# DNA topoisomerase 3-beta-1 (TOP3B) in Homo sapiens

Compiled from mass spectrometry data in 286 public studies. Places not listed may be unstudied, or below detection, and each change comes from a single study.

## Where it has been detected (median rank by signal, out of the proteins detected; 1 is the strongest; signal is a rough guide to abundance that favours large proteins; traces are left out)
- brain organoids (Homo sapiens with Oropouche virus) | rank 330 of 5200 (1 study)
- D283 Med cells | rank 1600 of 9600 (1 study)
- cancer cell lines | rank 1600 of 7300 (1 study)
- urothelial cells | rank 1900 of 7500 (1 study)
- urothelial cells (Homo sapiens with BK polyomavirus) | rank 1900 of 7500 (1 study)
- trophectoderm-like cells | rank 2100 of 8600 (1 study)
- LM2 cells | rank 2400 of 7400 (1 study)
- TEX cells | rank 2400 of 6800 (1 study)
- cultured breast cell line | rank 2500 of 6900 (1 study)
- renal proximal tubular epithelial cells | rank 2700 of 7500 (1 study)
- renal proximal tubular epithelial cells (Homo sapiens with BK polyomavirus) | rank 2700 of 7500 (1 study)
- NALM-6 cells | rank 2800 of 8100 (1 study)
- SNU-C5 cells (Homo sapiens with Escherichia coli) | rank 3000 of 9100 (1 study)
- SNU-C5 cells | rank 2900 of 8000 (1 study)
- K562 cells | rank 2600 of 6200 (20 studies, middle half 2200 to 3000)
- glioma stem cells | rank 3000 of 8500 (2 studies, 1300 to 4800)
- Flp-In T-REx 293 cells | rank 3100 of 8300 (1 study)
- NCI-H929 cells | rank 3200 of 8500 (1 study)
- U937 cells | rank 2400 of 4700 (2 studies, 590 to 4300)
- bone marrow mesenchymal stromal cells | rank 2800 of 5800 (1 study)
- TIG-3 cells | rank 3000 of 6700 (1 study)
- ovarian clear cell carcinoma cells | rank 2900 of 6100 (1 study)
- OVCAR-8 cells | rank 2900 of 6000 (1 study)
- HL-60 cells | rank 2900 of 5600 (2 studies, 2300 to 3400)
- mesangial cells | rank 3200 of 6800 (1 study)
- embryonic stem cells | rank 3700 of 9000 (3 studies, 3500 to 4700)
- HaCaT cells (Homo sapiens with Human alphaherpesvirus 1) | rank 3000 of 5800 (1 study)
- medulloblastoma | rank 3600 of 8200 (1 study)
- HFFF-TERT fibroblasts (Homo sapiens with Human betaherpesvirus 5) | rank 3300 of 7000 (2 studies, 2800 to 3800)
- medulloblastoma tumor | rank 3600 of 8300 (1 study)
- Purkinje cells | rank 2300 of 3400 (1 study)
- HFFF-TERT fibroblasts (Homo sapiens with human cytomegalovirus) | rank 3100 of 5800 (1 study)
- THP-1 macrophages | rank 3400 of 7100 (1 study)
- MM.1S cells | rank 3500 of 7600 (2 studies, 2700 to 4400)
- THP-1 macrophages (Homo sapiens with Vaccinia virus) | rank 3400 of 7200 (1 study)
- mesenchymal stem cells | rank 3400 of 6900 (2 studies, 2800 to 4000)
- induced neurons | rank 3700 of 8100 (2 studies, 3500 to 4000)
- articular chondrocytes | rank 3500 of 7200 (1 study)
- JJN-3 cells | rank 3900 of 8400 (1 study)
- HUVEC | rank 3800 of 7900 (2 studies, 3400 to 4200)
- colon cancer cells | rank 3400 of 6100 (1 study)
- A549 cells (Homo sapiens with Severe acute respiratory syndrome coronavirus 2) | rank 2900 of 4500 (1 study)
- choroid plexus organoids | rank 3400 of 6300 (1 study)
- Ramos cells | rank 3500 of 6600 (3 studies, 2800 to 3900)
- iPSC-derived neurons | rank 3900 of 8100 (3 studies, 3400 to 5500)
- MEL202 R625G-DEG cells | rank 3900 of 7900 (1 study)
- synovial fibroblasts | rank 3400 of 6000 (1 study)
- A673 cells | rank 3400 of 5900 (2 studies, 2900 to 3800)
- A549 cells (Homo sapiens with Influenza A virus) | rank 4100 of 8800 (2 studies, 3500 to 4700)
- LS180 cells | rank 4600 of 11000 (1 study)
- BT-20 cells | rank 4000 of 8100 (1 study)
- Flp-In 293 cells | rank 3900 of 7700 (1 study)
- DLD-1 cells | rank 4200 of 8900 (3 studies, 1100 to 5300)
- HEK293T cells (Homo sapiens with Severe acute respiratory syndrome coronavirus 2) | rank 3300 of 5200 (1 study)
- OPM-2 cells | rank 4100 of 8100 (1 study)
- SaOS-2 cells | rank 3800 of 7000 (1 study)
- H460 cells | rank 3700 of 6500 (1 study)
- HCT116 cells | rank 3900 of 7200 (13 studies, middle half 3700 to 4500)
- HT-1080 cells | rank 4200 of 8500 (2 studies, 4000 to 4400)
- MOLT-4 cells | rank 3400 of 5600 (2 studies, 3300 to 3600)
- NB1 cells | rank 4200 of 8300 (2 studies, 3900 to 4500)
- U2OS cells | rank 4000 of 7700 (6 studies, 3200 to 5200)
- KCNR cells | rank 4300 of 8700 (1 study)
- prostate cancer organoids | rank 3900 of 7100 (1 study)
- SUM159PT cells | rank 3700 of 6400 (3 studies, 3600 to 4600)
- SK-MEL-147 cells | rank 4100 of 8000 (1 study)
- SH-SY5Y cells | rank 4300 of 8700 (7 studies, 2900 to 5300)
- hTERT RPE-1 cells | rank 4100 of 7800 (2 studies, 4000 to 4200)
- CD34+ hematopoietic stem/progenitor cells | rank 3900 of 7000 (1 study)
- Hs 578T cells | rank 3500 of 5500 (1 study)
- OCI-Ly1 cells | rank 4200 of 7900 (1 study)
- HEK293T cells | rank 4100 of 7400 (15 studies, middle half 3400 to 4500)
- MDA-MB-231 cells | rank 4000 of 7000 (9 studies, middle half 3500 to 4200)
- induced pluripotent stem cells | rank 4200 of 7900 (8 studies, middle half 4000 to 4400)
- HEK293 Flp-In cells | rank 4400 of 8400 (1 study)
- cerebral organoids | rank 4100 of 7500 (3 studies, 4100 to 4900)
- iPSC-derived neural cells | rank 4300 of 8300 (1 study)
- Merkel cell carcinoma xenograft tumor (Homo sapiens with Mus musculus) | rank 4900 of 11000 (1 study)
- iPSC-derived cardiomyocytes | rank 3800 of 6200 (3 studies, 1000 to 5500)
- BLM cells | rank 4200 of 7700 (1 study)
- GP2d cells | rank 3800 of 6200 (1 study)
- RCC4 cells | rank 3900 of 6300 (1 study)
- HFFF-TERT fibroblasts | rank 4000 of 6900 (2 studies, 3200 to 4900)
- A-498 cells | rank 4200 of 7400 (1 study)
- BT-549 cells | rank 4200 of 7200 (2 studies, 4000 to 4300)
- MDA-MB-468 cells | rank 4000 of 6700 (3 studies, 3400 to 4300)
- kidney tubular epithelial cells | rank 4700 of 9200 (1 study)
- QBI-293 cells | rank 4100 of 7000 (1 study)
- Mast97 cells | rank 4600 of 8700 (1 study)
- pluripotent stem cells | rank 3700 of 5600 (1 study)
- MCF10A cells | rank 4200 of 7200 (3 studies, 3000 to 5200)
- HFFF-TERT fibroblasts (Homo sapiens with Vaccinia virus) | rank 4100 of 6900 (2 studies, 3400 to 4900)
- CD4+ T cells | rank 4400 of 7700 (2 studies, 4000 to 4800)
- prostate cancer cells | rank 4900 of 9600 (1 study)
- KBM-7 cells | rank 4400 of 7500 (1 study)
- MDA-MB-231-LM2 cells | rank 3700 of 5600 (1 study)
- BE(2)-C cells | rank 4300 of 7400 (1 study)
- cervical squamous cell carcinoma cells | rank 4000 of 6300 (1 study)
- N/TERT-1 keratinocytes | rank 4200 of 6900 (1 study)
- SW1463 cells | rank 4700 of 8600 (1 study)
- NCI-H2030 cells | rank 4500 of 7900 (1 study)
- Ewing sarcoma xenograft tumors (Homo sapiens with Mus musculus) | rank 3800 of 5600 (1 study)
- iPSC-derived neuronal cells | rank 4400 of 7600 (1 study)
- LM3 cells | rank 3700 of 5300 (1 study)
- exocrine pancreas | rank 4200 of 6700 (1 study)
- BT-474 cells | rank 4000 of 6100 (3 studies, 3500 to 5400)
- white matter | rank 4200 of 6900 (1 study)
- neural progenitor cells | rank 4400 of 7500 (2 studies, 4000 to 4800)
- LP-1 cells | rank 4600 of 8100 (1 study)
- embryoid bodies | rank 4300 of 7200 (1 study)
- Jurkat cells | rank 4400 of 7500 (9 studies, middle half 4000 to 4600)
- 293T cells | rank 4500 of 7600 (1 study)
- SK-MEL-28 cells | rank 5300 of 11000 (1 study)
- KYSE-270 cells | rank 4700 of 8300 (1 study)
- tumor | rank 4100 of 6200 (1 study)
- HEK293 cells | rank 4400 of 7400 (22 studies, middle half 3500 to 4900)
- HaCaT cells | rank 4700 of 8400 (3 studies, 2900 to 5000)
- fibroblasts (Homo sapiens with human cytomegalovirus) | rank 4200 of 6600 (1 study)
- HMy2.C1R cells | rank 4500 of 7700 (1 study)
- MAST109 cells | rank 4800 of 8700 (1 study)
- 293T cells (Homo sapiens with Severe acute respiratory syndrome coronavirus 2) | rank 4500 of 7600 (1 study)
- 22Rv1 cells | rank 4300 of 6700 (3 studies, 3400 to 4600)
- A549 cells (Homo sapiens with Simian adenovirus Y25 with Severe acute respiratory syndrome coronavirus 2) | rank 4200 of 6400 (1 study)
- A431 cells | rank 4700 of 8000 (2 studies, 4600 to 4700)
- K029A cells | rank 4200 of 6600 (1 study)
- RKO cells | rank 4500 of 7300 (1 study)
- PSN1 cells | rank 5000 of 8900 (1 study)
- T-REx-293 cells | rank 5000 of 8900 (1 study)
- T-ALL cells | rank 4600 of 7500 (1 study)
- MIA PaCa-2 cells | rank 4400 of 7000 (3 studies, 3900 to 5200)
- exocrine pancreas parenchyma | rank 4100 of 5900 (1 study)
- SK-N-BE(2) cells | rank 4600 of 7600 (1 study)
- giant cell tumor of bone cells | rank 4500 of 7000 (1 study)
- iPSC-derived dopaminergic neurons | rank 5000 of 8800 (1 study)
- valve interstitial cells | rank 4700 of 7600 (1 study)
- colorectal tumor | rank 5400 of 10000 (1 study)
- colorectal cancer organoids | rank 4300 of 6200 (1 study)
- bone marrow mesenchymal stem cells | rank 4500 of 7100 (1 study)
- Huh7 cells | rank 4700 of 7600 (5 studies, 2700 to 6800)
- DAOY cells | rank 4500 of 7000 (1 study)
- fibroblasts (Homo sapiens with Murine respirovirus) | rank 4700 of 7300 (1 study)
- MCF-7 cells | rank 4800 of 7800 (9 studies, middle half 4500 to 5200)
- HepG2 cells | rank 4900 of 8200 (4 studies, 4800 to 5800)
- SKOV3-IP1 cells | rank 4400 of 6300 (1 study)
- U1 cells (Homo sapiens with Human immunodeficiency virus 1) | rank 4400 of 6400 (1 study)
- iPSC-derived cardiac cells | rank 4600 of 6800 (1 study)
- osteoblasts | rank 4600 of 7100 (1 study)
- A549 cells | rank 4900 of 7900 (9 studies, middle half 4600 to 5200)
- Huh7 cells (Homo sapiens with Severe acute respiratory syndrome coronavirus 2) | rank 4800 of 7600 (1 study)
- LPS141 cells | rank 5000 of 8200 (1 study)
- fibroblasts (Homo sapiens with Human betaherpesvirus 5) | rank 4600 of 6900 (1 study)
- LNCaP cells | rank 4500 of 6600 (3 studies, 3100 to 4600)
- prefrontal cortex | rank 5200 of 8500 (1 study)
- MV4-11 cells | rank 4800 of 7400 (3 studies, 4000 to 4800)
- SW620 cells | rank 4700 of 6800 (3 studies, 2900 to 4900)
- HAP1 cells | rank 4900 of 7600 (5 studies, 4400 to 5700)
- osteosarcoma cells | rank 4800 of 7100 (1 study)
- lymphoma cell lines | rank 5400 of 9100 (1 study)
- SW480 cells | rank 5100 of 7900 (5 studies, 4100 to 6300)
- NCI-H660 cells | rank 5600 of 9500 (1 study)
- Huh7 cells (Homo sapiens with MERS coronavirus) | rank 4800 of 6900 (1 study)
- fibroblasts | rank 5000 of 7500 (2 studies, 4600 to 5300)
- NCI-H1975 cells | rank 5100 of 7900 (1 study)
- 1BR3-hTERT cells | rank 5000 of 7400 (1 study)
- PC-3 cells | rank 5300 of 8300 (2 studies, 5000 to 5600)
- H1299 cells | rank 5000 of 7500 (2 studies, 4800 to 5300)
- HT-29 cells | rank 5600 of 9400 (2 studies, 5100 to 6200)
- 1321N1 cells | rank 6100 of 11000 (1 study)
- A375 cells | rank 5300 of 8100 (3 studies, 4000 to 5400)
- A2780 cells | rank 5000 of 7300 (1 study)
- MD55A3 cells | rank 5100 of 7700 (1 study)
- foreskin fibroblasts | rank 5000 of 7200 (1 study)
- H441 cells | rank 5200 of 7600 (1 study)
- PANC-1 cells | rank 5300 of 7800 (1 study)
- RC-K8 cells | rank 5300 of 7800 (1 study)
- iPSC-derived macrophages | rank 5800 of 9100 (1 study)
- lung | rank 6000 of 9800 (2 studies, 5700 to 6300)
- cultured cancer cells | rank 5500 of 8300 (1 study)
- mobilized peripheral blood CD34+ cells | rank 5600 of 8300 (1 study)
- SK-MEL-2 cells | rank 5500 of 8000 (1 study)
- LS1034 cells | rank 5500 of 7900 (1 study)
- HMC3 cells | rank 5600 of 8200 (1 study)

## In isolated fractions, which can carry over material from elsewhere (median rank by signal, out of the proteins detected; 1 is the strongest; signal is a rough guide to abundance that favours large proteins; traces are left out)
- fibroblasts, organelles (Homo sapiens with Murine respirovirus) | rank 1800 of 6700 (1 study)
- fibroblasts, organelles | rank 1800 of 6700 (1 study)

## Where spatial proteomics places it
- high-density nucleosol, including ribosome | HCC827 cells, MCF7 cells, NCI-H322 cells, U251 cells
- nucleus | U2OS cells, NCI-H2009 cells, NCI-H727 cells
- ribosome | U2OS cells, CFBE41o- cells

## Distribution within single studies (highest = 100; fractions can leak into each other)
- MN-60 cells 100, KARPAS-45 cells 73, NALL-1 cells 69, MOLT-4 cells 68, down to REH cells 41
- SNU-182 cells 100, HuH-6 cells 78, PLC/PRF/5 cells 48, HepG2 cells 39, down to SNU-387 cells 6
- K562 cells 100, Jurkat cells 34, SK-MEL-147 cells 32, BLM cells 31, down to SK-MEL-2 cells 15
- SNU-182 cells 100, Huh-6 cells 78, PLC/PRF/5 cells 48, HepG2 cells 39, down to PH5CH-LTm cells 5
- fractions of HEK293T cells: whole 100, microsomes 81, REEP5-positive ER membrane vesicles 54

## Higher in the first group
- 22Rv1 prostate cancer cells vs benign RWPE-1 cells, both in MEM, in human 22Rv1 prostate cancer cells vs human RWPE-1 benign prostate epithelial cells: 2× (n=3)
- EBV infection (4 days) vs uninfected, in primary B cells isolated from human peripheral blood and cultured: 1.4× (n=3)
- EBV infection (7 days) vs uninfected, in primary B cells isolated from human peripheral blood and cultured: 1.4× (n=3)
- iPSC 201B7 vs parental dermal fibroblasts, in human induced pluripotent stem cells 201B7 vs human dermal fibroblasts HDF1388 in culture: 1.7× (n=3)
- LNCaP prostate cancer cells vs benign RWPE-1 cells, both in MEM, in human LNCaP prostate cancer cells vs human RWPE-1 benign prostate epithelial cells: 1.9× (n=3)
- TA shRNA knockdown vs no knockdown, both with doxycycline for 9 days, in human WaGa Merkel cell carcinoma cells: 1.7× (n=3)

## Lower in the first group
- ITM2B knockdown vs control, in migrasomes purified from human 786-O renal carcinoma cells: 1.5× (n=3)
- doxycycline-induced EWSR1-FLI1 knockdown vs untreated, in human A673 Ewing sarcoma cells with doxycycline-inducible EWSR1-FLI1 shRNA: 1.8× (n=3)
- doxycycline-induced EWSR1-FLI1 knockdown vs untreated, in human CHLA-10 Ewing sarcoma cells with doxycycline-inducible EWSR1-FLI1 shRNA: 1.9× (n=3)
- cortical organoids (BrainPhys medium) vs undifferentiated iPSCs, in 10-week cortical organoids differentiated from human induced pluripotent stem cells vs human induced pluripotent stem cells (UCLiOO017-A-1 line): 2.3× (n=3)
- doxycycline-induced EWSR1-FLI1 knockdown vs untreated, in human EW-22 Ewing sarcoma cells with doxycycline-inducible EWSR1-FLI1 shRNA: 1.6× (n=3)
- doxycycline-induced EWSR1-FLI1 knockdown vs untreated, in human EW-7 Ewing sarcoma cells with doxycycline-inducible EWSR1-FLI1 shRNA: 1.6× (n=3)
- 5 µM FRB44 vs untreated, in patient-derived GNS166 glioma stem cells cultured as adherent neural stem cell cultures: 1.8× (n=4)
- CSC-enriched spheroids in serum-free 3D culture vs adherent parental cells in serum-containing medium, in human HCT116 colorectal cancer cells: 2.7× (n=3)
- chronic heat stress 39 °C for 4 days vs 37 °C, wild type, in human HEK293T cells: 1.6× (n=3)
- chronic heat stress 39 °C for 4 days vs 37 °C, Hsp90α knockout, in human HEK293T cells: 1.5× (n=3)
- Inflachromene (5 days) vs untreated, in proliferative early-passage human IMR90 lung fibroblasts: 1.5× (n=3)
- day 1 vs day 0 of neuronal differentiation, in H9 human embryonic stem cells differentiating into induced neurons by NGN2 induction: 1.4× (n=2)
- day 2 vs day 0 of neuronal differentiation, in H9 human embryonic stem cells differentiating into induced neurons by NGN2 induction: 1.6× (n=2)
- day 4 vs day 0 of neuronal differentiation, in H9 human embryonic stem cells differentiating into induced neurons by NGN2 induction: 1.7× (n=2)
- day 6 vs day 0 of neuronal differentiation, in H9 human embryonic stem cells differentiating into induced neurons by NGN2 induction: 1.6× (n=2); this study has 3 more such comparisons
- day 7 of neuronal differentiation vs undifferentiated iPSCs, in human KOLF2.1J iPSCs differentiated into neurons in culture: 1.7× (n=5)
- day 10 of neuronal differentiation vs undifferentiated iPSCs, in human KOLF2.1J iPSCs differentiated into neurons in culture: 1.8× (n=5)
- day 14 of neuronal differentiation vs undifferentiated iPSCs, in human KOLF2.1J iPSCs differentiated into neurons in culture: 1.9× (n=5)
- day 21 of neuronal differentiation vs undifferentiated iPSCs, in human KOLF2.1J iPSCs differentiated into neurons in culture: 2× (n=5)
- day 28 of neuronal differentiation vs undifferentiated iPSCs, in human KOLF2.1J iPSCs differentiated into neurons in culture: 2.3× (n=5)
- chronic BRAF-inhibitor resistant vs parental, both DMSO-treated, in human K029A melanoma cells: 1.7× (n=3)
- ATP6V1E1 knockdown vs non-targeting control, in lysosomes isolated by Lyso-IP from human K562 CRISPRi cells (total lysosomal extract): 2.2× (n=3)
- tamoxifen-resistant (TAMR) vs parental, both serum-starved and unstimulated, in human MCF7 breast cancer cells: 1.9× (n=3)
- radioresistant vs parental (radiosensitive), in human MDA-MB-231 triple-negative breast cancer cells: 1.5× (n=3)
- 500 nM brequinar (7 days) vs DMSO, in human PaTu-8902 pancreatic cancer cells: 1.5× (n=3)
- 5 uM brequinar (7 days) vs DMSO, in human PaTu-8902 pancreatic cancer cells: 1.8× (n=3)
- palbociclib 6 days vs 2 days, in human RPE1 cells arrested in G1 with palbociclib: 1.3× (n=3)
- palbociclib alone (enlarged) vs palbociclib plus Torin1 for 6 days, in human RPE1 cells arrested in G1 with palbociclib: 1.4× (n=3)
- retinoic acid then retinoic acid plus TPA in 10% FBS for 6 days vs undifferentiated, in human SH-SY5Y neuroblastoma cells: 2.2× (n=3)
- retinoic acid then retinoic acid plus TPA in 3% FBS for 6 days vs undifferentiated, in human SH-SY5Y neuroblastoma cells: 2.1× (n=3)

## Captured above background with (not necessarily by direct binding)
- anti-SND1 pull-down vs IgG, uninfected cells, in co-immunoprecipitations from human A549-ACE2 cells: 3× (n=2)
- FLAG-TurboID-UPF1 vs FLAG-TurboID alone, in SMG7 knockout cells, in streptavidin pull-downs of biotinylated proteins from human Flp-In T-REx 293 cells expressing FLAG-TurboID constructs: quantified only in UPF1 SMG7 KO (n=3)
- FLAG-TurboID-UPF1 vs FLAG-TurboID alone, in SMG7 knockout cells with SMG5 knockdown, in streptavidin pull-downs of biotinylated proteins from human Flp-In T-REx 293 cells expressing FLAG-TurboID constructs: quantified only in UPF1 KO+SMG5 KD (n=3)
- ADAR1 p110 wild-type bait vs GFP control bait, no interferon, in tagged-bait pull-downs from human Flp-In T-REx 293 cells: quantified only in p110 WT untreated (n=3)
- anti-IGF2BP3 pull-down vs control IgG, DMSO vehicle, in anti-IGF2BP3 or control IgG immunoprecipitates from human HCT116 cells: quantified only in IGF2BP3 DMSO (n=3)
- BirA*-FLAG-HDLBP induced (doxycycline) vs uninduced, both with biotin, in streptavidin pull-downs of biotinylated proteins from human HEK293 Flp-In T-REx cells carrying BirA*-FLAG-HDLBP: quantified only in HDLBP BioID (n=2)
- nsp1-BioID2 pull-down vs BioID2-HA control pull-down, in streptavidin pull-downs of biotinylated proteins from human HEK293 cells expressing BioID2 fusions: quantified only in nsp1-BioID2 (n=2)
- TurboID-UPF3B wild type vs TurboID control, in proximity-labelled proteins in human Flp-In T-REx 293 UPF3B knockout cells: quantified only in UPF3B wild type (n=3)
- TurboID-RNF10 (24 h) pull-down vs TurboID-eGFP (6 h induction) pull-down, in streptavidin pull-downs of biotinylated proteins from human HEK293 Flp-In cells expressing TurboID-RNF10 vs streptavidin pull-downs of biotinylated proteins from human HEK293 Flp-In cells expressing TurboID-eGFP: 4.5× (n=3)
- wild-type TTP-APEX2 pull-down vs GFP-APEX2 control, in streptavidin pull-downs of APEX2-labelled proteins from doxycycline-induced human HEK293T cells expressing APEX2 fusion constructs: 2.5× (n=3)
- HBc-HA pull-down vs empty vector control pull-down, in anti-HA pull-downs from human HepG2-NTCP cells transfected with empty vector or HA-tagged hepatitis B virus core protein: quantified only in HBc-HA (n=3)
- STAT2-TurboID vs TurboID-GFP, both with IFN-α2 for 20 min, in streptavidin pull-downs of biotinylated proteins from human MRC-5/hTERT lung fibroblasts expressing TurboID fusions: 7.4× (n=3)
- TurboID-TRIM52 pull-down vs TurboID-EGFP pull-down, both untreated, in streptavidin pull-downs of biotinylated proteins from human RKO cells expressing TurboID-TRIM52 vs streptavidin pull-downs of biotinylated proteins from human RKO cells expressing TurboID-EGFP: 3.1× (n=3)
- TurboID-CSN5 with biotin vs without biotin, in streptavidin pull-downs from human RPMI8226 cells expressing TurboID-CSN5: quantified only in biotin (n=3)
- MX2-TurboID fusion vs TurboID released from MX2 (T2A control), no interferon, in streptavidin pull-downs of biotinylated proteins from human U87-MG cells expressing doxycycline-induced MX2 constructs with TurboID: 5.4× (n=4)
- MX2-TurboID fusion vs TurboID released from MX2 (T2A control), both infected with HSV-1, in streptavidin pull-downs of biotinylated proteins from human U87-MG cells expressing doxycycline-induced MX2 constructs with TurboID: 5.9× (n=4)
- ARID1A antibody pull-down vs IgG control, in anti-ARID1A co-immunoprecipitations from human UROtsa urothelial cells: 7.8× (n=3)

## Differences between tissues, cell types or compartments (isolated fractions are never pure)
- HepG2 cells vs PH5CH hepatocytes, in Homo sapiens: 2.7× higher (n=3)